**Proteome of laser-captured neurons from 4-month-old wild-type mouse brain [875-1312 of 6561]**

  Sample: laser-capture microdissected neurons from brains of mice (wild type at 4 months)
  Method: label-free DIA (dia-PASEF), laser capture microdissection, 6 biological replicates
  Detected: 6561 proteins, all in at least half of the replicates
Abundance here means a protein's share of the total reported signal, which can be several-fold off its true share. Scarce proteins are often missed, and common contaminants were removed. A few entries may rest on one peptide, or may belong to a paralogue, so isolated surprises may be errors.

Symbol	Protein name	Amount (%)
Nop56	Nucleolar protein 56	0.019
Psma7	Proteasome subunit alpha type-7	0.019
Eif3k	Eukaryotic translation initiation factor 3 subunit K	0.019
Mtch1	Mitochondrial carrier homolog 1	0.019
Rps6	Small ribosomal subunit protein eS6	0.019
Arfgap1	ADP-ribosylation factor GTPase activating protein 1	0.019
Nherf1	Na(+)/H(+) exchange regulatory cofactor NHE-RF1	0.019
Prpf19	Pre-mRNA-processing factor 19	0.019
Lrpprc	Leucine-rich PPR motif-containing protein, mitochondrial	0.019
Psmd13	26S proteasome non-ATPase regulatory subunit 13	0.019
Wdr48	WD repeat-containing protein 48	0.019
Arcn1	Coatomer subunit delta	0.019
Rgs6	Regulator of G-protein signaling 6	0.019
Farsb	Phenylalanine--tRNA ligase beta subunit	0.019
Hp1bp3	Heterochromatin protein 1-binding protein 3	0.019
Rpl23	Large ribosomal subunit protein uL14	0.019
Fbxo2	F-box only protein 2	0.019
Ndrg4	Protein NDRG4	0.019
Fam162a	Protein FAM162A	0.019
Flot2	Flotillin-2	0.019
Kbtbd11	Kelch repeat and BTB domain-containing protein 11	0.019
Nlgn3	Neuroligin-3	0.019
Lancl1	Glutathione S-transferase LANCL1	0.019
Cacng2	Voltage-dependent calcium channel gamma-2 subunit	0.019
Acot13	Acyl-coenzyme A thioesterase 13	0.019
Pip4k2b	Phosphatidylinositol 5-phosphate 4-kinase type-2 beta	0.019
Wbp2	WW domain-binding protein 2	0.019
Ddb1	DNA damage-binding protein 1	0.019
Srsf1	Serine/arginine-rich splicing factor 1	0.019
Tubb2a		0.018
Ndufs5	NADH dehydrogenase [ubiquinone] iron-sulfur protein 5	0.018
Prdx3	Thioredoxin-dependent peroxide reductase, mitochondrial	0.018
Actn1	Alpha-actinin-1	0.018
Ubxn6	UBX domain-containing protein 6	0.018
Prmt1	Protein arginine N-methyltransferase 1	0.018
Nrxn3	Neurexin-3	0.018
Psmc4	26S proteasome regulatory subunit 6B	0.018
Ndufa1	NADH dehydrogenase [ubiquinone] 1 alpha subcomplex subunit 1	0.018
Mtfp1	Mitochondrial fission process protein 1	0.018
Dld	Dihydrolipoyl dehydrogenase, mitochondrial	0.018
Ap3s2	AP-3 complex subunit sigma-2	0.018
Ndufs4	NADH dehydrogenase [ubiquinone] iron-sulfur protein 4, mitochondrial	0.018
Mt-Cyb	Cytochrome b	0.018
Yars1	Tyrosine--tRNA ligase	0.018
Tomm40	Mitochondrial import receptor subunit TOM40 homolog	0.018
Arhgef2	Rho guanine nucleotide exchange factor 2	0.018
Acsl1	Long-chain-fatty-acid--CoA ligase 1	0.018
Ppme1	Protein phosphatase methylesterase 1	0.018
Rtf1	RNA polymerase-associated protein RTF1 homolog	0.018
Fabp5	Fatty acid-binding protein 5	0.018
Slmap	Sarcolemmal membrane-associated protein	0.018
Ak4	Adenylate kinase 4, mitochondrial	0.018
Cds2	Phosphatidate cytidylyltransferase 2	0.018
Gnai3	Guanine nucleotide-binding protein G(i) subunit alpha-3	0.018
Hsd17b12	Very-long-chain 3-oxoacyl-CoA reductase	0.018
Gng4	Guanine nucleotide-binding protein G(I)/G(S)/G(O) subunit gamma-4	0.018
Tmed7	Transmembrane p24 trafficking protein 7	0.018
Eif4a2	Eukaryotic initiation factor 4A-II	0.018
Fxr2	FMR1 autosomal homolog 2	0.018
H2ac20/Hist2h2aa1	Histone H2A type 2-C	0.018
Atp8a1	Phospholipid-transporting ATPase IA	0.018
Stub1	E3 ubiquitin-protein ligase CHIP	0.018
Sar1b	Small COPII coat GTPase SAR1B	0.018
Gria4	Glutamate receptor 4	0.018
Gng7	Guanine nucleotide-binding protein G(I)/G(S)/G(O) subunit gamma-7	0.018
Mobp	Myelin-associated oligodendrocyte basic protein	0.018
Coa3	Cytochrome c oxidase assembly factor 3 homolog, mitochondrial	0.018
Wasf1	Actin-binding protein WASF1	0.018
Gnl1	Guanine nucleotide-binding protein-like 1	0.018
Psma5	Proteasome subunit alpha type-5	0.018
Bphl	Serine hydrolase BPHL	0.018
Syt2	Synaptotagmin-2	0.018
Slc30a6	Zinc transporter 6	0.018
Rpl17	Large ribosomal subunit protein uL22	0.018
Ppp1ca	Serine/threonine-protein phosphatase PP1-alpha catalytic subunit	0.017
Hnrnpa0	Heterogeneous nuclear ribonucleoprotein A0	0.017
Itpkb	Kinase	0.017
Fyn	Tyrosine-protein kinase Fyn	0.017
Acad9	Complex I assembly factor ACAD9, mitochondrial	0.017
Cttn	Src substrate cortactin	0.017
Dtna	Dystrobrevin alpha	0.017
Epha4	Ephrin type-A receptor 4	0.017
Pdk1	[Pyruvate dehydrogenase (acetyl-transferring)] kinase isozyme 1, mitochondrial	0.017
Cul3	Cullin-3	0.017
Ipo5	Importin-5	0.017
Numbl	Numb-like protein	0.017
Fabp3	Fatty acid-binding protein, heart	0.017
Mff	Mitochondrial fission factor	0.017
Slc25a18	Mitochondrial glutamate carrier 2	0.017
Mpc2	Mitochondrial pyruvate carrier 2	0.017
Ssr1	Translocon-associated protein subunit alpha	0.017
Caprin1	Caprin-1	0.017
Ptk2b	Protein-tyrosine kinase 2-beta	0.017
Tm9sf2	Transmembrane 9 superfamily member 2	0.017
Nos1	Nitric oxide synthase 1	0.017
Ckap5	Cytoskeleton-associated protein 5	0.017
Farp1	FERM, ARHGEF and pleckstrin domain-containing protein 1	0.017
Stmn1	Stathmin	0.017
Lmnb2	Lamin-B2	0.017
Elavl2	ELAV-like protein	0.017
Map1lc3a	Microtubule-associated protein 1 light chain 3 alpha	0.017
Cox7a2	Cytochrome c oxidase subunit 7A2, mitochondrial	0.017
Pitpnc1	Cytoplasmic phosphatidylinositol transfer protein 1	0.017
Mapre2	Microtubule-associated protein RP/EB family member 2	0.017
Tfg	PB1 domain-containing protein	0.017
Dr1	Protein Dr1	0.017
Ndufa11	NADH dehydrogenase [ubiquinone] 1 alpha subcomplex subunit 11	0.017
Rpn2	Dolichyl-diphosphooligosaccharide--protein glycosyltransferase subunit 2	0.017
Hnrnpll	Heterogeneous nuclear ribonucleoprotein L-like	0.017
Nsfl1c	NSFL1 cofactor p47	0.017
Rpl38	Large ribosomal subunit protein eL38	0.017
Grhpr	Glyoxylate reductase/hydroxypyruvate reductase	0.017
Bag6	Large proline-rich protein BAG6	0.017
Ckap4	Cytoskeleton-associated protein 4	0.017
Rps3a	Small ribosomal subunit protein eS1	0.017
Gpx4	Phospholipid hydroperoxide glutathione peroxidase GPX4	0.017
Snx27	Sorting nexin-27	0.017
Psmd14	26S proteasome non-ATPase regulatory subunit 14	0.017
Hspa1b/Hspa1a	Heat shock 70 kDa protein 1B	0.017
Dlgap1	Disks large-associated protein 1	0.017
Btbd17	BTB/POZ domain-containing protein 17	0.017
Pcyox1l	Prenylcysteine oxidase 1-like	0.017
Nckipsd	NCK-interacting protein with SH3 domain	0.017
Kif1a	Kinesin family member 1A	0.017
Trim9	E3 ubiquitin-protein ligase TRIM9	0.017
Nlgn2	Neuroligin-2	0.017
Arhgap39	Rho GTPase-activating protein 39	0.017
Gars1	Glycine--tRNA ligase	0.016
Gabarapl2	Gamma-aminobutyric acid receptor-associated protein-like 2	0.016
Mthfd1l	Monofunctional C1-tetrahydrofolate synthase, mitochondrial	0.016
Ciao3	Cytosolic iron-sulfur assembly component 3	0.016
Hycc2	Hyccin 2	0.016
Eif4g3	Eukaryotic translation initiation factor 4 gamma, 3	0.016
Mark2	Serine/threonine-protein kinase MARK2	0.016
Septin6	Septin-6	0.016
Abr	Active breakpoint cluster region-related protein	0.016
Atp1b3	Sodium/potassium-transporting ATPase subunit beta-3	0.016
Purb	Transcriptional regulator protein Pur-beta	0.016
Negr1	Neuronal growth regulator 1	0.016
Adam23	Disintegrin and metalloproteinase domain-containing protein 23	0.016
Rimbp2	RIMS-binding protein 2	0.016
Epm2aip1	EPM2A-interacting protein 1	0.016
Nif3l1	NIF3-like protein 1	0.016
Usp7	Ubiquitin carboxyl-terminal hydrolase 7	0.016
Pak1	Serine/threonine-protein kinase PAK 1	0.016
Kif21a	Kinesin-like protein KIF21A	0.016
Synpr	Synaptoporin	0.016
Rogdi	Protein rogdi homolog	0.016
Usp9x	Ubiquitin carboxyl-terminal hydrolase 9X	0.016
Fam120c	Constitutive coactivator of PPAR-gamma-like protein 2	0.016
Dars1	Aspartate--tRNA ligase, cytoplasmic	0.016
Ergic1	Endoplasmic reticulum-Golgi intermediate compartment protein 1	0.016
Acot9	Acyl-coenzyme A thioesterase 9, mitochondrial	0.016
Drg2	Developmentally-regulated GTP-binding protein 2	0.016
Nt5c	5'(3')-deoxyribonucleotidase, cytosolic type	0.016
Glg1	Golgi apparatus protein 1	0.016
Ppp1r7	Protein phosphatase 1 regulatory subunit 7	0.016
Epb41l2	Epb4.1l2 protein	0.016
Rsbn1	Lysine-specific demethylase 9	0.016
Prpf8	Pre-mRNA-processing-splicing factor 8	0.016
Safb	Scaffold attachment factor B1	0.016
uc011yur.1		0.016
Hsd17b4	Peroxisomal multifunctional enzyme type 2	0.016
Abracl	Costars family protein ABRACL	0.016
Cops2	COP9 signalosome complex subunit 2	0.016
Ap3m1	AP-3 complex subunit mu-1	0.016
Lingo1	Leucine-rich repeat and immunoglobulin-like domain-containing nogo receptor-interacting protein 1	0.016
Acsf2	Medium-chain acyl-CoA ligase ACSF2, mitochondrial	0.016
Tbc1d24	TBC1 domain family member 24	0.016
Hgs	Hepatocyte growth factor-regulated tyrosine kinase substrate	0.016
Pip4k2c	Phosphatidylinositol 5-phosphate 4-kinase type-2 gamma	0.016
Sgip1	SH3-containing GRB2-like protein 3-interacting protein 1	0.016
Dpp6	A-type potassium channel modulatory protein DPP6	0.016
Gdpd1	Lysophospholipase D GDPD1	0.016
Rps17	Small ribosomal subunit protein eS17	0.016
Pclo	Protein piccolo	0.016
Pcdh1	Protocadherin 1	0.016
Vps4a	Vacuolar protein sorting-associated protein 4A	0.016
Apmap	Adipocyte plasma membrane-associated protein	0.016
Blvra	Biliverdin reductase A	0.016
Uqcrh	Cytochrome b-c1 complex subunit 6, mitochondrial	0.016
Mtx1	Metaxin-1	0.016
Eif3l	Eukaryotic translation initiation factor 3 subunit L	0.016
Mtx2	Metaxin-2	0.016
Zadh2		0.016
Hpcal4	Hippocalcin-like protein 4	0.016
Actr1b	Beta-centractin	0.016
Gabra1	Gamma-aminobutyric acid receptor subunit alpha-1	0.016
Lars1	Leucine--tRNA ligase, cytoplasmic	0.015
Hapln1	Hyaluronan and proteoglycan link protein 1	0.015
Clvs1	Clavesin-1	0.015
Ptk2	Focal adhesion kinase 1	0.015
Rab5a	Ras-related protein Rab-5A	0.015
Gas7	Growth arrest specific 7	0.015
Inpp4a	phosphatidylinositol-3,4-bisphosphate 4-phosphatase	0.015
Adgra1	Adhesion G protein-coupled receptor A1	0.015
Plcl2	Inactive phospholipase C-like protein 2	0.015
Snrpb	Small nuclear ribonucleoprotein-associated protein B	0.015
Ociad2	OCIA domain-containing protein 2	0.015
Xpnpep1	Xaa-Pro aminopeptidase 1	0.015
Nup93	Nuclear pore complex protein Nup93	0.015
Cntnap1	Contactin-associated protein 1	0.015
Sacm1l	Phosphatidylinositol-3-phosphatase SAC1	0.015
Purg	Purine-rich element-binding protein gamma	0.015
Esd	S-formylglutathione hydrolase	0.015
Dbi	Acyl-CoA-binding protein	0.015
Arhgap32	Rho GTPase-activating protein 32	0.015
Trio	Triple functional domain protein	0.015
Ykt6	Synaptobrevin homolog YKT6	0.015
Pygl	Glycogen phosphorylase, liver form	0.015
Pgam2	Phosphoglycerate mutase 2	0.015
Shank2	SH3 and multiple ankyrin repeat domains protein 2	0.015
Ap1m2	AP-1 complex subunit mu-2	0.015
Psmb4	Proteasome subunit beta type-4	0.015
Bckdha	2-oxoisovalerate dehydrogenase subunit alpha	0.015
Slc1a4	Neutral amino acid transporter A	0.015
Dync1i1	Cytoplasmic dynein 1 intermediate chain 1	0.015
Scamp4	Secretory carrier-associated membrane protein 4	0.015
Kalrn	Kalirin	0.015
Tm9sf4	Transmembrane 9 superfamily member 4	0.015
Capns1	Calpain small subunit 1	0.015
Dlgap4	Disks large-associated protein 4	0.015
Tnik	non-specific serine/threonine protein kinase	0.015
Rnpep	Aminopeptidase B	0.015
Ptn	Pleiotrophin	0.015
Cacybp	Calcyclin-binding protein	0.015
Map4	Microtubule-associated protein 4	0.015
G6pdx	Glucose-6-phosphate 1-dehydrogenase X	0.015
Cse1l	Exportin-2	0.015
Arfip2	Arfaptin-2	0.015
Nptx1	Neuronal pentraxin-1	0.015
Kbtbd2	Kelch repeat and BTB domain-containing protein 2	0.015
Dnajc11	DnaJ homolog subfamily C member 11	0.015
Ube3a	Ubiquitin-protein ligase E3A	0.015
Dnaja3	DnaJ homolog subfamily A member 3, mitochondrial	0.015
Ppp2cb	Serine/threonine-protein phosphatase 2A catalytic subunit beta isoform	0.015
Hnrnpl	Heterogeneous nuclear ribonucleoprotein L	0.015
H1-1	Histone H1.1	0.015
Slc27a4	Long-chain fatty acid transport protein 4	0.015
Grk2	Beta-adrenergic receptor kinase 1	0.015
Dctn4	Dynactin subunit 4	0.015
Mpp2	MAGUK p55 subfamily member 2	0.015
Tmem11	Transmembrane protein 11, mitochondrial	0.015
Celf2	CUGBP Elav-like family member 2	0.015
G3bp2	Ras GTPase-activating protein-binding protein 2	0.015
Stk39	STE20/SPS1-related proline-alanine-rich protein kinase	0.015
Ampd2	AMP deaminase 2	0.015
Cisd1	CDGSH iron-sulfur domain-containing protein 1	0.015
Lnpk	Endoplasmic reticulum junction formation protein lunapark	0.015
Faah	Fatty-acid amide hydrolase 1	0.015
Ppa1	Inorganic pyrophosphatase	0.015
Eif4g1	Eukaryotic translation initiation factor 4 gamma 1	0.015
Tcf20	Transcription factor 20	0.015
Gmps	GMP synthase [glutamine-hydrolyzing]	0.015
Mapk3	Mitogen-activated protein kinase 3	0.015
Olfm1	Noelin	0.015
Camk2n1	Calcium/calmodulin-dependent protein kinase II inhibitor 1	0.015
Dlg1	Disks large homolog 1	0.015
Kcna2	Potassium voltage-gated channel subfamily A member 2	0.015
Slc24a4	Sodium/potassium/calcium exchanger 4	0.015
Praf2	PRA1 family protein 2	0.015
Tuft1	Tuftelin	0.015
Rpl8	Large ribosomal subunit protein uL2	0.015
Cd200	OX-2 membrane glycoprotein	0.015
Add3	Gamma-adducin	0.015
Gprc5b	G-protein coupled receptor family C group 5 member B	0.015
Ppp2r5d	Serine/threonine-protein phosphatase 2A 56 kDa regulatory subunit	0.015
Ruvbl1	RuvB-like 1	0.015
Tmem14c	Transmembrane protein 14C	0.015
Abi1	Abl interactor 1	0.015
Rps19	Small ribosomal subunit protein eS19	0.015
Tspan2	Tetraspanin-2	0.015
Srsf5	Serine/arginine-rich splicing factor 5	0.015
Cul4a	Cullin-4A	0.015
Gde1	Glycerophosphodiester phosphodiesterase 1	0.015
Lin7a	Protein lin-7 homolog A	0.015
Eif3b	Eukaryotic translation initiation factor 3 subunit B	0.015
Cops4	COP9 signalosome complex subunit 4	0.015
Eftud2	116 kDa U5 small nuclear ribonucleoprotein component	0.015
Ufm1	Ubiquitin-fold modifier 1	0.015
Sema4b	Semaphorin-4B	0.015
Iars2	Isoleucine--tRNA ligase, mitochondrial	0.015
Hsdl1	Inactive hydroxysteroid dehydrogenase-like protein 1	0.015
Safb2	Scaffold attachment factor B2	0.015
Efhd1	EF-hand domain-containing protein D1	0.015
Trap1	Heat shock protein 75 kDa, mitochondrial	0.015
Ppp2ca	Serine/threonine-protein phosphatase 2A catalytic subunit alpha isoform	0.015
Psmd2	26S proteasome non-ATPase regulatory subunit 2	0.015
Rpl26	Large ribosomal subunit protein uL24	0.015
Sec13	Protein SEC13 homolog	0.015
C1qbp	Complement component 1 Q subcomponent-binding protein, mitochondrial	0.014
Sf3b1	Splicing factor 3B subunit 1	0.014
Paip1	Polyadenylate binding protein-interacting protein 1	0.014
Pzp	Pregnancy zone protein	0.014
Snd1	Staphylococcal nuclease domain-containing protein 1	0.014
Pigk	GPI-anchor transamidase	0.014
Map2k2	Dual specificity mitogen-activated protein kinase kinase 2	0.014
Enoph1	Enolase-phosphatase E1	0.014
Trim25	E3 ubiquitin/ISG15 ligase TRIM25	0.014
Gpr158	Metabotropic glycine receptor	0.014
Capza2	F-actin-capping protein subunit alpha-2	0.014
Klhl3	Kelch-like protein 3	0.014
Tmod2	Tropomodulin-2	0.014
Sugp2	SURP and G-patch domain-containing protein 2	0.014
Stx12	Syntaxin-12	0.014
Fis1	Mitochondrial fission 1 protein	0.014
Pck2	Phosphoenolpyruvate carboxykinase [GTP], mitochondrial	0.014
Hs2st1	Heparan sulfate 2-O-sulfotransferase 1	0.014
Sema7a	Semaphorin-7A	0.014
Preb	Guanine nucleotide-exchange factor SEC12	0.014
Opa3	Optic atrophy 3 protein homolog	0.014
Bcl7c/Bcl7b/Bcl7a	B-cell CLL/lymphoma 7 protein family member C	0.014
Gabrb3	Gamma-aminobutyric acid receptor subunit beta-3	0.014
Tcea1	Transcription elongation factor A protein 1	0.014
Gm49948	Predicted gene, 49948	0.014
Ttyh1	Protein tweety homolog 1	0.014
Nomo1	BOS complex subunit NOMO1	0.014
Cyp46a1	Cholesterol 24-hydroxylase	0.014
Cyb5r4	Cytochrome b5 reductase 4	0.014
Dclk1	Serine/threonine-protein kinase DCLK1	0.014
Psmb6	Proteasome subunit beta type-6	0.014
Ptprz1	Receptor-type tyrosine-protein phosphatase zeta	0.014
Septin11	Septin-11	0.014
uc009rwr.2		0.014
Arhgdia	Rho GDP-dissociation inhibitor 1	0.014
Pygm	Glycogen phosphorylase, muscle form	0.014
Psma2	Proteasome subunit alpha type-2	0.014
Rab6b	Ras-related protein Rab-6B	0.014
Snu13	NHP2-like protein 1	0.014
Osbpl8	Oxysterol-binding protein-related protein 8	0.014
Kcnj3	G protein-activated inward rectifier potassium channel 1	0.014
Doc2b	Double C2-like domain-containing protein beta	0.014
Syt5	Synaptotagmin-5	0.014
Dync1li1	Cytoplasmic dynein 1 light intermediate chain 1	0.014
Ube2i	SUMO-conjugating enzyme UBC9	0.014
Gba2	Non-lysosomal glucosylceramidase	0.014
Ppfia2	MKIAA4112 protein	0.014
Ruvbl2	RuvB-like 2	0.014
Stx7	Syntaxin-7	0.014
Ptpra	Receptor-type tyrosine-protein phosphatase alpha	0.014
Birc6	Dual E2 ubiquitin-conjugating enzyme/E3 ubiquitin-protein ligase BIRC6	0.014
Adcy9	Adenylate cyclase type 9	0.014
Gtf2i	General transcription factor II-I	0.014
Tusc3	Dolichyl-diphosphooligosaccharide--protein glycosyltransferase subunit TUSC3	0.014
Ahcy	Adenosylhomocysteinase	0.014
Rpl32	Large ribosomal subunit protein eL32	0.014
4930433N12Rik	Uncharacterized protein	0.014
Dad1	Dolichyl-diphosphooligosaccharide--protein glycosyltransferase subunit DAD1	0.014
Tst	Thiosulfate sulfurtransferase	0.014
Ndufa12	NADH dehydrogenase [ubiquinone] 1 alpha subcomplex subunit 12	0.014
Inpp1	Inositol polyphosphate 1-phosphatase	0.014
Ubr4	E3 ubiquitin-protein ligase UBR4	0.014
Ufd1	Ubiquitin recognition factor in ER-associated degradation protein 1	0.014
Gnb5	Guanine nucleotide-binding protein subunit beta-5	0.014
Slc25a27	Mitochondrial uncoupling protein 4	0.014
Braf	Serine/threonine-protein kinase B-raf	0.014
Psmd1	26S proteasome non-ATPase regulatory subunit 1	0.014
Prrt2	Proline-rich transmembrane protein 2	0.014
Cyria	CYFIP-related Rac1 interactor A	0.014
Aifm1	Apoptosis-inducing factor 1, mitochondrial	0.014
Yap1	WW domain-containing protein	0.014
Stxbp5	Syntaxin-binding protein 5	0.014
Uqcrq	Cytochrome b-c1 complex subunit 8	0.014
Abhd6	Monoacylglycerol lipase ABHD6	0.014
Fxyd1	Phospholemman	0.014
Sf1	Splicing factor 1	0.014
Tsn	Translin	0.014
Hibadh	3-hydroxyisobutyrate dehydrogenase, mitochondrial	0.014
Rmnd1	Required for meiotic nuclear division protein 1 homolog	0.014
Rps26	Small ribosomal subunit protein eS26	0.014
Camkk2	Calcium/calmodulin-dependent protein kinase kinase 2	0.014
Tnpo3	Transportin-3	0.014
Rab35	Ras-related protein Rab-35	0.014
Eif3i	Eukaryotic translation initiation factor 3 subunit I	0.014
Vma21	Vacuolar ATPase assembly integral membrane protein Vma21	0.014
Vti1b	Vesicle transport through interaction with t-SNAREs homolog 1B	0.013
Dazap1	DAZ-associated protein 1	0.013
Sh3gl3	Endophilin-A3	0.013
Mogs	Mannosyl-oligosaccharide glucosidase	0.013
Skt	Sickle tail protein	0.013
Sort1	Sortilin	0.013
Lasp1	LIM and SH3 domain protein 1	0.013
Top2b	DNA topoisomerase 2-beta	0.013
Uchl3	Ubiquitin carboxyl-terminal hydrolase isozyme L3	0.013
Tra2b	Transformer-2 protein homolog beta	0.013
Nudcd3	NudC domain-containing protein 3	0.013
Wars1	Tryptophan--tRNA ligase, cytoplasmic	0.013
Reep5	Receptor expression-enhancing protein	0.013
Srsf4	Serine/arginine-rich splicing factor 4	0.013
Thop1	Thimet oligopeptidase	0.013
Twf1	Twinfilin-1	0.013
Cacna2d1	Voltage-dependent calcium channel subunit alpha-2/delta-1	0.013
Smarcc2	SWI/SNF related, matrix associated, actin dependent regulator of chromatin, subfamily c, member 2	0.013
Gabbr2	Gamma-aminobutyric acid type B receptor subunit 2	0.013
Htt	Huntingtin	0.013
Timm22	Mitochondrial import inner membrane translocase subunit Tim22	0.013
Tars3	Threonine--tRNA ligase 2, cytoplasmic	0.013
Fbxl16	F-box/LRR-repeat protein 16	0.013
Dpysl4	Dihydropyrimidinase-related protein 4	0.013
Pip4k2a	Phosphatidylinositol 5-phosphate 4-kinase type-2 alpha	0.013
Slc12a2	Solute carrier family 12 member 2	0.013
Oga	Protein O-GlcNAcase	0.013
Cdh4	Cadherin-4	0.013
Shisa4	Protein shisa-4	0.013
Nptxr	Neuronal pentraxin receptor	0.013
Atcay	Caytaxin	0.013
Snrpe	Small nuclear ribonucleoprotein E	0.013
Fkbp8	Peptidyl-prolyl cis-trans isomerase FKBP8	0.013
Rab3b	Ras-related protein Rab-3B	0.013
Ap3d1	AP-3 complex subunit delta-1	0.013
Diras1	GTP-binding protein Di-Ras1	0.013
Celf4	CUGBP Elav-like family member 4	0.013
Vamp2	Vesicle-associated membrane protein 2	0.013
Syt7	Synaptotagmin VII	0.013
Edc4	Enhancer of mRNA-decapping protein 4	0.013
Camkk1	Calcium/calmodulin-dependent protein kinase kinase 1	0.013
Col4a2	Collagen alpha-2(IV) chain	0.013
Hmox2	Heme oxygenase 2	0.013
Arfgef2	Brefeldin A-inhibited guanine nucleotide-exchange protein 2	0.013
Epb41l1	Erythrocyte membrane protein band 4.1 like 1	0.013
Xpo1	Exportin-1	0.013
Tmed4	Transmembrane emp24 domain-containing protein 4	0.013
Ddx23	RNA helicase	0.013
Ptbp2	Polypyrimidine tract-binding protein 2	0.013
Crat	Carnitine O-acetyltransferase	0.013
Srgap3	SLIT-ROBO Rho GTPase activating protein 3	0.013
Copb2	Coatomer subunit beta'	0.013
Ap3s1	AP-3 complex subunit sigma-1	0.013
Ssr4	Translocon-associated protein subunit delta	0.013
Ssb	Lupus La protein homolog	0.013
C1qc	Complement C1q subcomponent subunit C	0.013
Prkca	Protein kinase C alpha type	0.013
Chmp3	Charged multivesicular body protein 3	0.013
RTRAF	RNA transcription, translation and transport factor protein	0.013
Trappc5	Trafficking protein particle complex subunit 5	0.013
Plpbp	Pyridoxal phosphate homeostasis protein	0.013
Tars1	Threonine--tRNA ligase 1, cytoplasmic	0.013
Trappc3	Trafficking protein particle complex subunit 3	0.013